## C6SZ88 – Translocon-associated protein subunit beta, Glycine max

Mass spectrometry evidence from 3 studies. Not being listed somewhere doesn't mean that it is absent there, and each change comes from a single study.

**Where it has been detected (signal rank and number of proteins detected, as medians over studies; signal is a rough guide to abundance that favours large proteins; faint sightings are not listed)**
- alternative protein food | #450 of 4300 (1 study)
- seed | #590 of 3500 (1 study)
- leaf | #3800 of 7200 (1 study)